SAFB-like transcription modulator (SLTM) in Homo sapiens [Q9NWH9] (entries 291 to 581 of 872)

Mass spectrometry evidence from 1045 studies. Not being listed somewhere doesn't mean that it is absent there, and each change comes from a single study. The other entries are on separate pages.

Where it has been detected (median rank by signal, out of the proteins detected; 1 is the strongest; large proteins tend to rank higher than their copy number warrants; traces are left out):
A549-ACE2 cells (Homo sapiens with Severe acute respiratory syndrome-related coronavirus) | rank 1700 of 5700 (1 study)
Panc 10.05 cells | rank 1700 of 5500 (1 study)
CD3+ T cells | rank 1300 of 3100 (1 study)
SW1990 cells | rank 1900 of 7000 (1 study)
AML cells | rank 1700 of 5800 (4 studies, 1400 to 2300)
Caco-2 cells (Homo sapiens with Severe acute respiratory syndrome coronavirus 2) | rank 1600 of 5100 (4 studies, 820 to 2300)
lung | rank 1900 of 7300 (4 studies, 1400 to 4000)
metastatic pancreatic ductal adenocarcinoma tumor | rank 1900 of 7000 (1 study)
ChiPS4 cells | rank 1400 of 3900 (1 study)
mesangial cells | rank 1900 of 6800 (1 study)
PC-3 and PC-3M cells | rank 1200 of 2600 (1 study)
fibroblasts | rank 1900 of 6800 (5 studies, 870 to 3100)
U2OS cells | rank 1600 of 5000 (19 studies, middle half 970 to 1900)
A549-ACE2 cells | rank 1700 of 5700 (3 studies, 460 to 1800)
JeKo-1 cells | rank 1700 of 5500 (1 study)
CD8+ T cells | rank 1200 of 2600 (1 study)
Patu-T cells | rank 1200 of 2800 (1 study)
THP-1 macrophages | rank 1700 of 5200 (8 studies, middle half 1600 to 1900)
MCF7-TR cells | rank 830 of 1300 (1 study)
neural stem cells | rank 2100 of 8400 (2 studies, 1700 to 2600)
HFF-1 cells (Homo sapiens with Human betaherpesvirus 5) | rank 1700 of 5100 (1 study)
pancreatic tumor | rank 2100 of 8200 (2 studies, 1600 to 2600)
THP-1 macrophages (Homo sapiens with Vaccinia virus) | rank 2000 of 7200 (1 study)
peripheral blood leukocytes | rank 1500 of 4100 (1 study)
umbilical cord blood | rank 1100 of 2200 (1 study)
conventional CD4+ T cells | rank 1300 of 3000 (1 study)
HT-1080 cells | rank 1700 of 5000 (5 studies, 1500 to 3100)
lymphoblastoid cells | rank 1400 of 3600 (2 studies, 1100 to 1700)
colon organoids | rank 2000 of 7500 (1 study)
peripheral blood AML blasts | rank 1800 of 5500 (1 study)
dermal microvascular endothelial cells | rank 1900 of 6700 (2 studies, 1600 to 2300)
bronchial epithelial cells | rank 1400 of 3700 (3 studies, 940 to 1800)
HEK293T cells (Homo sapiens with Severe acute respiratory syndrome coronavirus 2) | rank 1700 of 5200 (1 study)
SaOS-2 cells | rank 2000 of 7000 (1 study)
SeAx cells | rank 1400 of 3500 (1 study)
MDA-MB-231 cells | rank 1700 of 4700 (31 studies, middle half 1200 to 2000)
glioblastoma stem cells | rank 1300 of 2900 (2 studies, 760 to 1900)
T cells | rank 1500 of 3900 (4 studies, 1000 to 2500)
SW480 cells | rank 2000 of 6700 (8 studies, middle half 1400 to 2700)
HPB-ALL cells | rank 1400 of 3200 (1 study)
SW620 cells | rank 2000 of 6500 (5 studies, 400 to 2700)
HL-60 cells | rank 1800 of 5400 (5 studies, 1200 to 2500)
hematopoietic stem cells | rank 1400 of 3500 (1 study)
bone marrow mesenchymal stem cells | rank 2100 of 7100 (1 study)
hepatic stellate cells | rank 2000 of 6400 (1 study)
NCI-H1975 cells | rank 1800 of 5500 (2 studies, 1500 to 2100)
head and neck squamous cell carcinoma tumor | rank 2400 of 9200 (1 study)
MM.1S cells | rank 1900 of 5600 (8 studies, middle half 1000 to 2500)
pancreatic duct-like organoids | rank 1700 of 5000 (2 studies, 1600 to 1900)
regulatory T cells | rank 1400 of 3100 (1 study)
diffuse intrinsic pontine glioma cells | rank 1300 of 2600 (1 study)
hTERT RPE-1 cells | rank 2100 of 7100 (3 studies, 1100 to 3200)
MCF10A cells | rank 1900 of 5600 (9 studies, middle half 1500 to 2200)
HEK293 cells | rank 2000 of 6600 (39 studies, middle half 1500 to 2700)
MOLM-13 cells | rank 1900 of 5800 (3 studies, 1100 to 2500)
midbrain organoids | rank 2000 of 6300 (1 study)
intermediate monocytes | rank 1600 of 4100 (1 study)
BeWo b30 cells | rank 1600 of 4000 (1 study)
BJ-5ta cells | rank 2000 of 6400 (1 study)
umbilical vein endothelial cells | rank 1900 of 5600 (4 studies, 1100 to 3500)
cortical organoids | rank 1800 of 4900 (3 studies, 1600 to 2500)
EA.hy926 cells | rank 2300 of 7900 (2 studies, 1800 to 2700)
RD cells | rank 2200 of 7700 (2 studies, 1700 to 2800)
epidermis | rank 1300 of 2600 (1 study)
MRC-5 cells (Homo sapiens with Simian adenovirus Y25 with Severe acute respiratory syndrome coronavirus 2) | rank 2000 of 5900 (1 study)
cultured adipocytes | rank 2000 of 6000 (1 study)
SW1463 cells | rank 2400 of 8600 (1 study)
cerebral organoids | rank 1900 of 5700 (8 studies, middle half 1500 to 2200)
heart | rank 1300 of 2800 (1 study)
ovarian tumor | rank 2200 of 7300 (3 studies, 1500 to 3500)
WM-266-4 cells | rank 1300 of 2500 (1 study)
CuFi-5 cells | rank 1600 of 3700 (1 study)
skin fibroblasts | rank 1700 of 4500 (6 studies, 760 to 3400)
AML blasts | rank 2000 of 5800 (2 studies, 1400 to 2600)
SK-N-SH cells | rank 1500 of 3300 (1 study)
LM3 cells | rank 1900 of 5300 (1 study)
melanoma tumor | rank 1400 of 2700 (1 study)
iPSC-derived cortical neurons | rank 1900 of 5500 (2 studies, 1800 to 2100)
NCI-H660 cells | rank 2600 of 9500 (1 study)
breast tumor | rank 1800 of 4600 (5 studies, 1300 to 2300)
H1944 cells | rank 1400 of 2700 (1 study)
A2780 cells | rank 2300 of 7300 (3 studies, 1100 to 2500)
C-28/I2 cells | rank 1600 of 3800 (1 study)
HSB-2 cells | rank 1500 of 3300 (1 study)
enteroids | rank 2100 of 6300 (1 study)
PC-3 cells | rank 2300 of 7500 (5 studies, 1600 to 4500)
monocytes | rank 1600 of 3400 (2 studies, 1300 to 1900)
SK-N-SH cells (Homo sapiens with Japanese encephalitis virus) | rank 1500 of 3200 (1 study)
glioma stem cells | rank 2300 of 7000 (3 studies, 1700 to 3200)
DKFZ-BT66 cells | rank 2000 of 5700 (1 study)
Ewing sarcoma cells | rank 2300 of 7300 (1 study)
pancreatic tumor epithelium | rank 1500 of 3200 (1 study)
chronic lymphocytic leukemia cells | rank 1700 of 3800 (3 studies, 1300 to 1700)
LPS141 cells | rank 2200 of 6600 (1 study)
HD-MB03 cells | rank 1800 of 4300 (2 studies, 1600 to 2000)
U251 cells | rank 2000 of 5400 (3 studies, 900 to 2700)
SK-N-SH cells (Homo sapiens with West Nile virus) | rank 1500 of 3200 (1 study)
osteoblasts | rank 2300 of 7100 (1 study)
RPE1 cells | rank 1900 of 4600 (3 studies, 1700 to 2800)
SK-N-BE(2) cells | rank 2300 of 6600 (2 studies, 1100 to 3400)
H226 cells | rank 1600 of 3100 (1 study)
HEK293 Flp-In cells | rank 2600 of 8400 (1 study)
ovarian carcinoma | rank 1900 of 4400 (1 study)
medulloblastoma | rank 2500 of 7700 (2 studies, 1800 to 3200)
A673 cells | rank 2200 of 5900 (2 studies, 1700 to 2700)
leukemic stem/progenitor cells | rank 2500 of 7800 (1 study)
GSC456 glioblastoma stem cells | rank 2400 of 7000 (1 study)
HepG2 cells | rank 2300 of 6700 (17 studies, middle half 1800 to 2800)
pancreatic cancer cells | rank 2300 of 6300 (3 studies, 480 to 2400)
metastatic tumor | rank 1300 of 2100 (1 study)
neural stem cell spheroids | rank 1500 of 2600 (1 study)
kidney tubules | rank 2000 of 5000 (1 study)
CCRF-CEM cells | rank 1700 of 3600 (1 study)
iPSC-derived microglia | rank 2300 of 6700 (2 studies, 1900 to 2800)
451Lu cells | rank 1800 of 4000 (1 study)
ALL-SIL cells | rank 1600 of 3300 (1 study)
MOLT-16 cells | rank 1700 of 3400 (1 study)
AGS cells | rank 2100 of 5300 (3 studies, 1000 to 2300)
H460 cells | rank 2000 of 4800 (2 studies, 1500 to 2500)
1411H cells | rank 1300 of 2100 (1 study)
NUGC cells | rank 1400 of 2200 (1 study)
Flp-In 293 cells | rank 2500 of 7700 (1 study)
NCI-H2030 cells | rank 2200 of 5600 (2 studies, 2000 to 2300)
bone marrow leukemic blasts | rank 1400 of 2200 (1 study)
T-REx-293 cells | rank 2500 of 7100 (2 studies, 2100 to 2900)
iPSC-derived podocytes | rank 1700 of 3400 (1 study)
mobilized peripheral blood CD34+ cells | rank 2700 of 8300 (1 study)
cerebellum | rank 1800 of 3700 (3 studies, 1700 to 2400)
prostate cancer organoids | rank 2500 of 7100 (1 study)
EGI-1 cells | rank 2300 of 5800 (1 study)
MRC-5 cells | rank 2000 of 4700 (2 studies, 1800 to 2200)
dentate gyrus | rank 2100 of 4900 (1 study)
colon cancer cells | rank 2300 of 6100 (1 study)
Panc-1 cells | rank 2400 of 6600 (5 studies, 1000 to 2700)
Ewing sarcoma xenograft tumors (Homo sapiens with Mus musculus) | rank 2200 of 5600 (1 study)
SQ20B cells | rank 1700 of 3200 (1 study)
myoblasts | rank 1700 of 3400 (1 study)
iPSC-derived astrocytes | rank 2500 of 6800 (4 studies, 1700 to 2700)
podocytes | rank 1600 of 2900 (1 study)
myoblasts (Homo sapiens with Zika virus) | rank 1700 of 3300 (1 study)
LOUCY cells | rank 1800 of 3600 (1 study)
neuroepithelial stem cells | rank 1700 of 3200 (1 study)
gingival fibroblasts (Homo sapiens with Human alphaherpesvirus 1) | rank 2200 of 5200 (1 study)
LS174T cells | rank 2100 of 4700 (2 studies, 1800 to 2300)
PL45 cells | rank 1500 of 2500 (1 study)
JSQ-3 cells | rank 1700 of 3300 (1 study)
melanoma | rank 2600 of 7300 (3 studies, 2300 to 4200)
aortic smooth muscle cells | rank 2200 of 5300 (1 study)
Huh-7 Lunet cells | rank 1600 of 2700 (1 study)
P12-ICHIKAWA cells | rank 1800 of 3300 (1 study)
HSC-6 cells | rank 1700 of 3200 (1 study)
iPS cells | rank 1900 of 3800 (4 studies, 1200 to 2200)
SiHa cells (Homo sapiens with Human papillomavirus type 16) | rank 1900 of 3900 (1 study)
oral squamous cell carcinoma | rank 2100 of 4600 (1 study)
placental villi (Homo sapiens with Zika virus) | rank 1700 of 3200 (1 study)
keratinocytes | rank 2000 of 4200 (4 studies, 1400 to 2500)
iPSC-derived macrophages | rank 2600 of 7200 (2 studies, 2400 to 2800)
mammary epithelial and breast cancer cell lines | rank 2000 of 4300 (1 study)
BT40 cells | rank 2100 of 4600 (1 study)
A375R cells | rank 2300 of 5600 (1 study)
SK-MEL-2 cells | rank 2500 of 6600 (1 study)
RPTEC/TERT1 cells | rank 1800 of 3300 (2 studies, 1100 to 2400)
placental villi | rank 1800 of 3200 (1 study)
Expi293F cells | rank 1800 of 3400 (1 study)
H4 cells | rank 2200 of 5100 (1 study)
PEER cells | rank 1800 of 3400 (1 study)
H441 cells | rank 2700 of 7600 (3 studies, 1100 to 2700)
coronary artery endothelial cells | rank 2200 of 4800 (2 studies, 2000 to 2300)
THP-1 cells (Homo sapiens with Mycobacterium marinum) | rank 1700 of 3100 (1 study)
HFF-1 cells | rank 2200 of 4700 (4 studies, 1800 to 2500)
DLD-1 cells | rank 1900 of 3800 (9 studies, middle half 1500 to 2000)
HBEC3-KT cells | rank 2100 of 4600 (1 study)
hepatocytes | rank 2300 of 5100 (3 studies, 1700 to 2300)
IMR-32 cells | rank 1800 of 3200 (1 study)
pleura | rank 2400 of 5500 (1 study)
neutrophils | rank 1800 of 3200 (3 studies, 1400 to 3000)
frontal lobe | rank 1700 of 3000 (1 study)
HEL cells | rank 2300 of 5500 (1 study)
SW48 cells | rank 1800 of 3400 (1 study)
endothelial colony forming cells | rank 2900 of 8300 (1 study)
H1792 cells | rank 1700 of 2900 (1 study)
pancreatic islets | rank 2200 of 4700 (3 studies, 1000 to 3400)
mature monocyte-derived dendritic cells | rank 2000 of 3800 (1 study)
GAMG cells | rank 2700 of 7000 (2 studies, 1300 to 4100)
NT2-D1 cells | rank 2200 of 4800 (1 study)
HFF-1 cells (Homo sapiens with Monkeypox virus) | rank 1800 of 3000 (1 study)
thyroid gland | rank 2100 of 4100 (2 studies, 1600 to 2600)
NCI-H838 cells | rank 1800 of 3100 (1 study)
kidney tubulointerstitium | rank 2700 of 6800 (1 study)
coronary artery smooth muscle cells | rank 2100 of 4000 (1 study)
skin mast cells | rank 1800 of 2900 (1 study)
N/TERT keratinocytes | rank 2200 of 4700 (1 study)
hCMEC/D3 cells | rank 2400 of 5500 (2 studies, 1500 to 3300)
H1299 cells | rank 2500 of 5900 (2 studies, 2100 to 2900)
C1R cells | rank 1500 of 2200 (1 study)
granulosa cells | rank 2400 of 5200 (2 studies, 2300 to 2400)
colorectal tumor | rank 2900 of 8000 (2 studies, 2600 to 3200)
CD34+ bone marrow cells | rank 2100 of 4100 (1 study)
skeletal muscle myotubes | rank 2000 of 3600 (1 study)
NIH:OVCAR-3 cells | rank 2300 of 4900 (1 study)
Caki-2 cells | rank 1900 of 3300 (1 study)
WPMY-1 cells | rank 1800 of 3100 (1 study)
LGG275 astrocytoma cells | rank 2400 of 5300 (1 study)
KM12SM cells | rank 2700 of 6700 (1 study)
endothelial cells | rank 2200 of 4300 (1 study)
LNCaP cells | rank 2600 of 6000 (7 studies, 680 to 4100)
limbal epithelial stem cells | rank 2100 of 4100 (1 study)
differentiated neurons | rank 1900 of 3200 (1 study)
MFM223 and MDA-MB-231 cells | rank 2800 of 6900 (1 study)
adipose tissue mast cells | rank 1800 of 3000 (1 study)
intestinal organoid monolayers (Homo sapiens with microbial community) | rank 2700 of 6300 (1 study)
bladder cancer cell lines | rank 2400 of 4900 (1 study)
SU-DIPGXIII cells | rank 1700 of 2600 (1 study)
KARPAS-45 cells | rank 2000 of 3400 (1 study)
stem cell-derived cardiomyocyte aggregates | rank 2200 of 4000 (1 study)
WaGa cells (Homo sapiens with Merkel cell polyomavirus) | rank 2200 of 4200 (1 study)
colon mucosa | rank 2300 of 4600 (2 studies, 2100 to 2500)
retinal pigment epithelium | rank 2900 of 7100 (1 study)
monocyte-derived macrophages | rank 2600 of 5700 (4 studies, 1200 to 3600)
skeletal muscle fibers | rank 2000 of 3200 (1 study)
HK-2 cells | rank 2400 of 4600 (2 studies)
NCI-H23 cells | rank 2700 of 6100 (2 studies, 2100 to 3300)
lung adenocarcinoma cells | rank 3000 of 7100 (2 studies, 970 to 4900)
HCT-15 cells | rank 2700 of 5900 (2 studies)
glioblastoma cells | rank 2900 of 6800 (4 studies, 710 to 3700)
ECRF24 cells | rank 2000 of 3300 (1 study)
CD8+ T cell clones | rank 1900 of 2800 (1 study)
kidney endothelial cells | rank 3300 of 8500 (1 study)
blood neutrophils | rank 2400 of 4400 (4 studies, 1600 to 3000)
soleus muscle | rank 2700 of 5800 (1 study)
SK-N-BE(2)-C cells | rank 2400 of 4700 (1 study)
IGROV1 cells | rank 2600 of 5200 (1 study)
SK-HEP-1 cells | rank 2200 of 3600 (1 study)
patient-derived glioblastoma cells | rank 2300 of 4100 (1 study)
intracellular in epithelial cells (Pseudomonas aeruginosa with Homo sapiens) | rank 2300 of 4200 (1 study)
iPSC-derived cardiomyocyte differentiation culture | rank 2400 of 4400 (1 study)
brain endothelial cells | rank 3300 of 8500 (1 study)
bone marrow mesenchymal stromal cells | rank 2500 of 4800 (2 studies, 2100 to 3000)
Huh1 cells | rank 2800 of 5900 (2 studies, 2400 to 3200)
JHOC-5 cells | rank 3000 of 6900 (2 studies)
SCC-25 cells | rank 2100 of 3300 (1 study)
epidermal keratinocytes | rank 2100 of 3400 (2 studies, 1700 to 2600)
lung tumor | rank 2500 of 4700 (3 studies, 1900 to 4000)
lung endothelial cells | rank 3400 of 8500 (1 study)
dermal fibroblasts | rank 2800 of 5800 (6 studies, 1900 to 3800)
pancreatic cancer cell lines | rank 2200 of 3500 (1 study)
mature monocyte-derived dendritic cells (Homo sapiens with human herpesvirus 1) | rank 2300 of 3800 (1 study)
prefrontal cortex | rank 3400 of 8500 (1 study)
brain | rank 2800 of 5700 (2 studies, 2600 to 3000)
brain organoids (Homo sapiens with Oropouche virus) | rank 2700 of 5200 (1 study)
CD4+ CAR-T cells | rank 2600 of 5100 (1 study)
microglia | rank 3100 of 7200 (1 study)
pancreas | rank 2800 of 5400 (4 studies, 820 to 3300)
cardiac organoids | rank 2700 of 5200 (2 studies, 2000 to 3400)
iPSC-derived midbrain progenitor cells | rank 3100 of 6700 (1 study)
NCI-H1650 cells | rank 2200 of 3300 (1 study)
meibomian gland carcinoma cells | rank 2300 of 3800 (1 study)
pancreatic stellate cells | rank 2500 of 4200 (1 study)
ACHN cells | rank 2200 of 3400 (1 study)
HUVEC | rank 3100 of 6500 (5 studies, 2400 to 3600)
iPSC-derived endothelial cells | rank 3100 of 6700 (1 study)
iPSC-derived dopaminergic neurons | rank 3600 of 8800 (1 study)
trophoblast stem cells | rank 2800 of 5200 (2 studies, 2400 to 3200)
A431/CCKBR cells | rank 2300 of 3500 (1 study)
synovial membrane | rank 3200 of 7000 (1 study)
low-grade serous ovarian cancer cells | rank 2200 of 3400 (1 study)
aortic endothelial cells | rank 3600 of 8600 (1 study)
dental pulp stem cells | rank 2600 of 4400 (1 study)
blood outgrowth endothelial cells | rank 3500 of 8300 (1 study)
dermal lymphatic endothelial cells | rank 2700 of 4600 (1 study)
kidney | rank 2600 of 4500 (3 studies, 1800 to 4100)
NCI-H292 cells | rank 3000 of 6000 (1 study)
143B cells | rank 2600 of 4500 (1 study)
liver endothelial cells | rank 3600 of 8400 (1 study)
Huh7 xenograft tumor (Homo sapiens with Mus musculus) | rank 2600 of 4400 (1 study)
transplanted colon organoids | rank 2700 of 4700 (1 study)
thoracic aorta | rank 3200 of 6800 (1 study)
KM12C cells | rank 3200 of 6800 (1 study)
HepAD38 cells | rank 2600 of 4400 (1 study)
myotubes | rank 2400 of 3700 (2 studies, 1600 to 3200)
olfactory mucosa | rank 2300 of 3300 (1 study)
macrophages | rank 2500 of 3900 (1 study)
PeTa cells | rank 2400 of 3700 (1 study)
adrenal gland | rank 3300 of 6900 (2 studies, 2400 to 4200)
cardiac endothelial cells | rank 3600 of 8400 (1 study)
QBI-293 cells | rank 3300 of 7000 (1 study)
KGN cells | rank 2700 of 4600 (2 studies, 1900 to 3400)
colon | rank 2700 of 4600 (4 studies, 2300 to 2800)
exocrine pancreas parenchyma | rank 3100 of 5900 (1 study)
BxPC-3 cells | rank 2300 of 3400 (2 studies, 2300 to 2400)
pheochromocytoma cells | rank 2400 of 3600 (1 study)